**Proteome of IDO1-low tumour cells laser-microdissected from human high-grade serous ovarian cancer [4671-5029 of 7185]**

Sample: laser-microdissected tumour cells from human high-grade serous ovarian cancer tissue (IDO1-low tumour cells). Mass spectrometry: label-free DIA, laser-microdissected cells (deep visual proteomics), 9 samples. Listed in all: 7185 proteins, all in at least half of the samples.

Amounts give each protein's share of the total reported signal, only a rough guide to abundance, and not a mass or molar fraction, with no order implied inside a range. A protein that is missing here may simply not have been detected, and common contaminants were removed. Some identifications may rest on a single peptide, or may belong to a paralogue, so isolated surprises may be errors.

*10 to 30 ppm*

| Gene name | Protein |
| --- | --- |
| AAK1 | AP2-associated protein kinase 1 |
| ABR | Active breakpoint cluster region-related protein |
| ACE | Angiotensin-converting enzyme |
| ACYP2 | Acylphosphatase-2 |
| AFF4 | AF4/FMR2 family member 4 |
| AGPAT3 | 1-acyl-sn-glycerol-3-phosphate acyltransferase gamma |
| AKAP17A | A-kinase anchor protein 17A |
| ALDH1L2 | Mitochondrial 10-formyltetrahydrofolate dehydrogenase |
| ALKBH4 | Alpha-ketoglutarate-dependent dioxygenase alkB homolog 4 |
| ALOX5 | Polyunsaturated fatty acid 5-lipoxygenase |
| AMFR | E3 ubiquitin-protein ligase AMFR |
| AP3S1 | AP-3 complex subunit sigma-1 |
| APCS | Serum amyloid P-component |
| APLF | Aprataxin and PNK-like factor |
| APOB | Apolipoprotein B-100 |
| ARB2A | Cotranscriptional regulator ARB2A |
| ARHGAP35 | Rho GTPase-activating protein 35 |
| ARHGAP4 | Rho GTPase-activating protein 4 |
| ARHGEF11 | Rho guanine nucleotide exchange factor 11 |
| ARHGEF16 | Rho guanine nucleotide exchange factor 16 |
| ASB16 | Ankyrin repeat and SOCS box protein 16 |
| ASB9 | Ankyrin repeat and SOCS box protein 9 |
| ASXL2 | Putative Polycomb group protein ASXL2 |
| ATF7IP | Activating transcription factor 7-interacting protein 1 |
| ATG16L1 | Autophagy-related protein 16-1 |
| ATG4B | Cysteine protease ATG4B |
| ATRIP | ATR-interacting protein |
| BCAR1 | Breast cancer anti-estrogen resistance protein 1 |
| BCKDK | Branched-chain alpha-ketoacid dehydrogenase kinase |
| BCL10 | B-cell lymphoma/leukemia 10 |
| BCR | Breakpoint cluster region protein |
| BICD2 | Protein bicaudal D homolog 2 |
| BLOC1S2 | Biogenesis of lysosome-related organelles complex 1 subunit 2 |
| BPIFA1 | BPI fold-containing family A member 1 |
| BRPF1 | Peregrin |
| C19orf12 | Protein C19orf12 |
| C1orf122 | Uncharacterized protein C1orf122 |
| C4orf33 | UPF0462 protein C4orf33 |
| C8orf33 | UPF0488 protein C8orf33 |
| CACUL1 | CDK2-associated and cullin domain-containing protein 1 |
| CAMSAP1 | Calmodulin-regulated spectrin-associated protein 1 |
| CCDC170 | Coiled-coil domain-containing protein 170 |
| CD109 | CD109 antigen |
| CD14 | Monocyte differentiation antigen CD14 |
| CD55 | Complement decay-accelerating factor |
| CDC37L1 | Hsp90 co-chaperone Cdc37-like 1 |
| CDC42BPA | Serine/threonine-protein kinase MRCK alpha |
| CDK4 | Cyclin-dependent kinase 4 |
| CDK5 | Cyclin-dependent kinase 5 |
| CDR2L | Cerebellar degeneration-related protein 2-like |
| CENPV | Centromere protein V |
| CEP43 | Centrosomal protein 43 |
| CFAP298 | Cilia- and flagella-associated protein 298 |
| CFAP36 | Cilia- and flagella-associated protein 36 |
| CFAP57 | Cilia- and flagella-associated protein 57 |
| CFH | Complement factor H |
| CFL2 | Cofilin-2 |
| CHCHD4 | Mitochondrial intermembrane space import and assembly protein 40 |
| CHD7 | Chromodomain-helicase-DNA-binding protein 7 |
| CHI3L1 | Chitinase-3-like protein 1 |
| CHMP6 | Charged multivesicular body protein 6 |
| CHST14 | Carbohydrate sulfotransferase 14 |
| CIZ1 | Cip1-interacting zinc finger protein |
| CLASP2 | CLIP-associating protein 2 |
| CLIP2 | CAP-Gly domain-containing linker protein 2 |
| CNOT7 | CCR4-NOT transcription complex subunit 7 |
| COG2 | Conserved oligomeric Golgi complex subunit 2 |
| COG3 | Conserved oligomeric Golgi complex subunit 3 |
| COMMD7 | COMM domain-containing protein 7 |
| COX15 | Heme A synthase COX15 |
| CPXM1 | Probable carboxypeptidase X1 |
| CRACR2B | EF-hand calcium-binding domain-containing protein 4A |
| CSNK1G1 | Casein kinase I isoform gamma-1 |
| CTDSPL2 | CTD small phosphatase-like protein 2 |
| CTTNBP2NL | CTTNBP2 N-terminal-like protein |
| CUEDC1 | CUE domain-containing protein 1 |
| CYSTM1 | Cysteine-rich and transmembrane domain-containing protein 1 |
| DAXX | Death domain-associated protein 6 |
| DCP1A | mRNA-decapping enzyme 1A |
| DECR2 | Peroxisomal 2,4-dienoyl-CoA reductase [(3E)-enoyl-CoA-producing] |
| DGCR8 | Microprocessor complex subunit DGCR8 |
| DHRS3 | Short-chain dehydrogenase/reductase 3 |
| DHRS7B | Dehydrogenase/reductase SDR family member 7B |
| DHX34 | Probable ATP-dependent RNA helicase DHX34 |
| DMKN | Dermokine |
| DOCK6 | Dedicator of cytokinesis protein 6 |
| DPH2 | 2-(3-amino-3-carboxypropyl)histidine synthase subunit 2 |
| DPY19L4 | Probable C-mannosyltransferase DPY19L4 |
| DSCC1 | Sister chromatid cohesion protein DCC1 |
| DTNA | Dystrobrevin alpha |
| DTNBP1 | Dysbindin |
| E2F2 | Transcription factor E2F2 |
| E2F4 | Transcription factor E2F4 |
| ECT2 | Protein ECT2 |
| EDEM3 | ER degradation-enhancing alpha-mannosidase-like protein 3 |
| EHBP1 | EH domain-binding protein 1 |
| EHBP1L1 | EH domain-binding protein 1-like protein 1 |
| EHD2 | EH domain-containing protein 2 |
| EHD3 | EH domain-containing protein 3 |
| ELL | RNA polymerase II elongation factor ELL |
| ELP2 | Elongator complex protein 2 |
| EMC10 | ER membrane protein complex subunit 10 |
| EXOSC1 | Exosome complex component CSL4 |
| EXOSC8 | Exosome complex component RRP43 |
| EXPH5 | Exophilin-5 |
| EXT2 | Exostosin-2 |
| F2 | Prothrombin |
| F8A1 | 40-kDa huntingtin-associated protein |
| FAM107B | Protein FAM107B |
| FAM169A | Soluble lamin-associated protein of 75 kDa |
| FAM8A1 | Protein FAM8A1 |
| FANCI | Fanconi anemia group I protein |
| FBLN5 | Fibulin-5 |
| FBXL8 | F-box/LRR-repeat protein 8 |
| FBXO3 | F-box only protein 3 |
| FBXO4 | F-box only protein 4 |
| FBXW8 | F-box/WD repeat-containing protein 8 |
| FCGRT | IgG receptor FcRn large subunit p51 |
| FMOD | Fibromodulin |
| FOCAD | Focadhesin |
| FRYL | Protein furry homolog-like |
| FSAF1 | 40S small subunit processome assembly factor 1 |
| GCHFR | GTP cyclohydrolase 1 feedback regulatory protein |
| GINS3 | DNA replication complex GINS protein PSF3 |
| GNE | Bifunctional UDP-N-acetylglucosamine 2-epimerase/N-acetylmannosamine kinase |
| GOLGA1 | Golgin subfamily A member 1 |
| GOLGA4 | Golgin subfamily A member 4 |
| GPC1 | Glypican-1 |
| GRAMD1A | Protein Aster-A |
| GSPT2 | Eukaryotic peptide chain release factor GTP-binding subunit ERF3B |
| GTF2E1 | General transcription factor IIE subunit 1 |
| GTF2H4 | General transcription factor IIH subunit 4 |
| GTPBP1 | GTP-binding protein 1 |
| GTPBP10 | GTP-binding protein 10 |
| GTPBP3 | 5-taurinomethyluridine-[tRNA] synthase subunit GTPB3, mitochondrial |
| GXYLT1 | Glucoside xylosyltransferase 1 |
| HACD2 | Very-long-chain (3R)-3-hydroxyacyl-CoA dehydratase 2 |
| HBS1L | HBS1-like protein |
| HDAC4 | Histone deacetylase 4 |
| HIF1AN | Hypoxia-inducible factor 1-alpha inhibitor |
| HIP1R | Huntingtin-interacting protein 1-related protein |
| HLA-DPB1 | HLA class II histocompatibility antigen, DP beta 1 chain |
| HLA-F | HLA class I histocompatibility antigen, alpha chain F |
| HLCS | Biotin--protein ligase |
| HMGCS1 | Hydroxymethylglutaryl-CoA synthase, cytoplasmic |
| HSPBAP1 | HSPB1-associated protein 1 |
| HYPK | Huntingtin-interacting protein K |
| IFT56 | Intraflagellar transport protein 56 |
| IGHM | Immunoglobulin heavy constant mu |
| IGLV1-47 | Immunoglobulin lambda variable 1-47 |
| IGLV3-21 | Immunoglobulin lambda variable 3-21 |
| IGLV3-25/IGLV3-27 | Immunoglobulin lambda variable 3-25 |
| IL1RN | Interleukin-1 receptor antagonist protein |
| IL37 | Interleukin-37 |
| INCENP | Inner centromere protein |
| INO80 | Chromatin-remodeling ATPase INO80 |
| INO80E | INO80 complex subunit E |
| INTS2 | Integrator complex subunit 2 |
| INTS6L | Integrator complex subunit 6-like |
| ISG20L2 | Interferon-stimulated 20 kDa exonuclease-like 2 |
| ITSN2 | Intersectin-2 |
| JAGN1 | Protein jagunal homolog 1 |
| KCNH2 | Voltage-gated inwardly rectifying potassium channel KCNH2 |
| KDM2B | Lysine-specific demethylase 2B |
| KEAP1 | Kelch-like ECH-associated protein 1 |
| KIAA0319L | Dyslexia-associated protein KIAA0319-like protein |
| KIAA1143 | Uncharacterized protein KIAA1143 |
| KIAA2013 | Uncharacterized protein KIAA2013 |
| KIF4A | Chromosome-associated kinesin KIF4A |
| KIRREL1 | Kin of IRRE-like protein 1 |
| LAGE3 | EKC/KEOPS complex subunit LAGE3 |
| LAMTOR4 | Ragulator complex protein LAMTOR4 |
| LDOC1 | Protein LDOC1 |
| LIMK2 | LIM domain kinase 2 |
| LIMS2 | LIM and senescent cell antigen-like-containing domain protein 2 |
| LRATD2 | Protein LRATD2 |
| LRSAM1 | E3 ubiquitin-protein ligase LRSAM1 |
| MAML2 | Mastermind-like protein 2 |
| MAN1B1 | Endoplasmic reticulum mannosyl-oligosaccharide 1,2-alpha-mannosidase |
| MAP1A | Microtubule-associated protein 1A |
| MARS2 | Methionine--tRNA ligase, mitochondrial |
| MBD1 | Methyl-CpG-binding domain protein 1 |
| MBOAT2 | Membrane-bound glycerophospholipid O-acyltransferase 2 |
| MCFD2 | Multiple coagulation factor deficiency protein 2 |
| MED18 | Mediator of RNA polymerase II transcription subunit 18 |
| MED22 | Mediator of RNA polymerase II transcription subunit 22 |
| METTL9 | Protein-L-histidine N-pros-methyltransferase |
| MINDY4 | Probable ubiquitin carboxyl-terminal hydrolase MINDY-4 |
| MISP | Mitotic interactor and substrate of PLK1 |
| MOCS1 | Molybdenum cofactor biosynthesis protein 1 |
| MRPL27 | Large ribosomal subunit protein bL27m |
| MRPL46 | Large ribosomal subunit protein mL46 |
| MRPS30 | Large ribosomal subunit protein mL65 |
| MRPS35 | Small ribosomal subunit protein mS35 |
| MSI1 | RNA-binding protein Musashi homolog 1 |
| MSL3 | MSL complex subunit 3 |
| MTARC2 | Mitochondrial amidoxime reducing component 2 |
| MTMR2 | Phosphatidylinositol-3,5-bisphosphate 3-phosphatase MTMR2 |
| MYD88 | Myeloid differentiation primary response protein MyD88 |
| MYL6B | Myosin light chain 6B |
| MYO1E | Unconventional myosin-Ie |
| NAA20 | N-alpha-acetyltransferase 20 |
| NCOA6 | Nuclear receptor coactivator 6 |
| NDUFA11 | NADH dehydrogenase [ubiquinone] 1 alpha subcomplex subunit 11 |
| NECTIN3 | Nectin-3 |
| NEDD1 | Protein NEDD1 |
| NEPRO | Nucleolus and neural progenitor protein |
| NEU2 | Sialidase-2 |
| NFXL1 | NF-X1-type zinc finger protein NFXL1 |
| NKPD1 | NTPase KAP family P-loop domain-containing protein 1 |
| NMNAT3 | Nicotinamide/nicotinic acid mononucleotide adenylyltransferase 3 |
| NR3C1 | Glucocorticoid receptor |
| NRDE2 | Nuclear exosome regulator NRDE2 |
| NSD2 | Histone-lysine N-methyltransferase NSD2 |
| NT5DC1 | 5'-nucleotidase domain-containing protein 1 |
| NUDT14 | Uridine diphosphate glucose pyrophosphatase NUDT14 |
| NUDT4 | Diphosphoinositol polyphosphate phosphohydrolase 2 |
| NUDT8 | Mitochondrial coenzyme A diphosphatase NUDT8 |
| NUMBL | Numb-like protein |
| NVL | Nuclear valosin-containing protein-like |
| OARD1 | ADP-ribose glycohydrolase OARD1 |
| ODR4 | Protein odr-4 homolog |
| ORC3 | Origin recognition complex subunit 3 |
| OSBPL11 | Oxysterol-binding protein-related protein 11 |
| OSBPL3 | Oxysterol-binding protein-related protein 3 |
| OTUD4 | OTU domain-containing protein 4 |
| P3H1 | Prolyl 3-hydroxylase 1 |
| PARP10 | Protein mono-ADP-ribosyltransferase PARP10 |
| PCTP | Phosphatidylcholine transfer protein |
| PDE4DIP | Myomegalin |
| PDE6D | Retinal rod rhodopsin-sensitive cGMP 3',5'-cyclic phosphodiesterase subunit delta |
| PDK2 | [Pyruvate dehydrogenase (acetyl-transferring)] kinase isozyme 2, mitochondrial |
| PHAX | Phosphorylated adapter RNA export protein |
| PHC3 | Polyhomeotic-like protein 3 |
| PIAS2 | E3 SUMO-protein ligase PIAS2 |
| PIGO | GPI ethanolamine phosphate transferase 3, catalytic subunit |
| PIK3C2A | Phosphatidylinositol 4-phosphate 3-kinase C2 domain-containing subunit alpha |
| PIK3CD | Phosphatidylinositol 4,5-bisphosphate 3-kinase catalytic subunit delta isoform |
| PIK3R1 | Phosphatidylinositol 3-kinase regulatory subunit alpha |
| PLCD3 | 1-phosphatidylinositol 4,5-bisphosphate phosphodiesterase delta-3 |
| PLEKHA2 | Pleckstrin homology domain-containing family A member 2 |
| PLEKHG3 | Pleckstrin homology domain-containing family G member 3 |
| PLG | Plasminogen |
| PLXNA1 | Plexin-A1 |
| PNMA1 | Paraneoplastic antigen Ma1 |
| PNMA8A | Paraneoplastic antigen-like protein 8A |
| PNPLA4 | Patatin-like phospholipase domain-containing protein 4 |
| POFUT2 | GDP-fucose protein O-fucosyltransferase 2 |
| POGLUT3 | Protein O-glucosyltransferase 3 |
| POLA1 | DNA polymerase alpha catalytic subunit |
| POLR3B | DNA-directed RNA polymerase III subunit RPC2 |
| POMGNT2 | Protein O-linked-mannose beta-1,4-N-acetylglucosaminyltransferase 2 |
| PORCN | Protein-serine O-palmitoleoyltransferase porcupine |
| PPFIA1 | Liprin-alpha-1 |
| PPIP5K2 | Inositol hexakisphosphate and diphosphoinositol-pentakisphosphate kinase 2 |
| PPM1F | Protein phosphatase 1F |
| PPM1H | Protein phosphatase 1H |
| PPP1R13L | RelA-associated inhibitor |
| PPP1R1B | Protein phosphatase 1 regulatory subunit 1B |
| PPP2R2D | Serine/threonine-protein phosphatase 2A 55 kDa regulatory subunit B delta isoform |
| PRMT6 | Protein arginine N-methyltransferase 6 |
| PTGS2 | Prostaglandin G/H synthase 2 |
| PTK2B | Protein-tyrosine kinase 2-beta |
| PTPRC | Receptor-type tyrosine-protein phosphatase C |
| PTRH2 | Peptidyl-tRNA hydrolase 2, mitochondrial |
| PXMP2 | Peroxisomal membrane protein 2 |
| RAB12 | Ras-related protein Rab-12 |
| RAB27A | Ras-related protein Rab-27A |
| RABEP1 | Rab GTPase-binding effector protein 1 |
| RABGGTB | Geranylgeranyl transferase type-2 subunit beta |
| RABL2A/RABL2B | Rab-like protein 2A |
| RAI1 | Retinoic acid-induced protein 1 |
| RALBP1 | RalA-binding protein 1 |
| RALGAPA2 | Ral GTPase-activating protein subunit alpha-2 |
| RANBP10 | Ran-binding protein 10 |
| RAP1GDS1 | Rap1 GTPase-GDP dissociation stimulator 1 |
| RAPGEF5 | Rap guanine nucleotide exchange factor 5 |
| RBBP8NL | RBBP8 N-terminal-like protein |
| RCC1L | RCC1-like G exchanging factor-like protein |
| RDH13 | Retinol dehydrogenase 13 |
| RIPK1 | Receptor-interacting serine/threonine-protein kinase 1 |
| RMND1 | Required for meiotic nuclear division protein 1 homolog |
| RNASEH2A | Ribonuclease H2 subunit A |
| RNF14 | E3 ubiquitin-protein ligase RNF14 |
| RPS6KA1 | Ribosomal protein S6 kinase alpha-1 |
| RRP36 | Ribosomal RNA processing protein 36 homolog |
| SAMD4B | Protein Smaug homolog 2 |
| SAR1B | Small COPII coat GTPase SAR1B |
| SARDH | Sarcosine dehydrogenase, mitochondrial |
| SDE2 | Splicing regulator SDE2 |
| SEL1L | Protein sel-1 homolog 1 |
| SELENOO | Protein adenylyltransferase SelO, mitochondrial |
| SEPSECS | O-phosphoseryl-tRNA(Sec) selenium transferase |
| SEPTIN6 | Septin-6 |
| SERPINB5 | Serpin B5 |
| SETD1B | Histone-lysine N-methyltransferase SETD1B |
| SF3B5 | Splicing factor 3B subunit 5 |
| SFT2D3 | Vesicle transport protein SFT2C |
| SFXN2 | Sideroflexin-2 |
| SHOC1 | Protein shortage in chiasmata 1 ortholog |
| SIRT2 | NAD-dependent protein deacetylase sirtuin-2 |
| SLBP | Histone RNA hairpin-binding protein |
| SLC12A9 | Solute carrier family 12 member 9 |
| SLC16A1 | Monocarboxylate transporter 1 |
| SLC25A33 | Solute carrier family 25 member 33 |
| SLC29A1 | Equilibrative nucleoside transporter 1 |
| SLC30A7 | Zinc transporter 7 |
| SLC38A10 | Solute carrier family 38 member 10 |
| SLC52A2 | Solute carrier family 52, riboflavin transporter, member 2 |
| SMG8 | Nonsense-mediated mRNA decay factor SMG8 |
| SMG9 | Nonsense-mediated mRNA decay factor SMG9 |
| SNX15 | Sorting nexin-15 |
| SOX17 | Transcription factor SOX-17 |
| SPRYD7 | SPRY domain-containing protein 7 |
| SRSF4 | Serine/arginine-rich splicing factor 4 |
| ST14 | Suppressor of tumorigenicity 14 protein |
| STK4 | Serine/threonine-protein kinase 4 |
| STON2 | Stonin-2 |
| STRN4 | Striatin-4 |
| STX1B | Syntaxin-1B |
| STX6 | Syntaxin-6 |
| STX8 | Syntaxin-8 |
| SZRD1 | SUZ RNA-binding domain-containing |
| TAF4 | Transcription initiation factor TFIID subunit 4 |
| TAF9 | Transcription initiation factor TFIID subunit 9 |
| TBC1D22A | TBC1 domain family member 22A |
| TELO2 | Telomere length regulation protein TEL2 homolog |
| TGIF2 | Homeobox protein TGIF2 |
| THAP11 | THAP domain-containing protein 11 |
| THBS3 | Thrombospondin-3 |
| THUMPD3 | tRNA (guanine(6)-N(2))-methyltransferase THUMP3 |
| TJP3 | Tight junction protein ZO-3 |
| TMEM30B | Cell cycle control protein 50B |
| TRAPPC9 | Trafficking protein particle complex subunit 9 |
| TRIM65 | E3 ubiquitin-protein ligase TRIM65 |
| TSEN54 | tRNA-splicing endonuclease subunit Sen54 |
| TUBGCP4 | Gamma-tubulin complex component 4 |
| TYW5 | tRNA wybutosine-synthesizing protein 5 |
| UBAP2 | Ubiquitin-associated protein 2 |
| UBQLN2 | Ubiquilin-2 |
| UCK2 | Uridine-cytidine kinase 2 |
| UNK | RING finger protein unkempt homolog |
| UPF3B | Regulator of nonsense transcripts 3B |
| VANGL2 | Vang-like protein 2 |
| VARS2 | Valine--tRNA ligase, mitochondrial |
| VMA12 | Vacuolar ATPase assembly protein VMA12 |
| VPS13A | Intermembrane lipid transfer protein VPS13A |
| VPS35L | VPS35 endosomal protein-sorting factor-like |
| VPS50 | Syndetin |
| VPS53 | Vacuolar protein sorting-associated protein 53 homolog |
| WDR81 | WD repeat-containing protein 81 |
| XXYLT1 | Xyloside xylosyltransferase 1 |
| ZDHHC5 | Palmitoyltransferase ZDHHC5 |
| ZMYND11 | Zinc finger MYND domain-containing protein 11 |
| ZNF281 | Zinc finger protein 281 |
| ZNF585B/ZNF585A | Zinc finger protein 585B |
| ZNG1B/ZNG1A | Zinc-regulated GTPase metalloprotein activator 1B |
| ZNRF2 | E3 ubiquitin-protein ligase ZNRF2 |
| ZSCAN18 | Zinc finger and SCAN domain-containing protein 18 |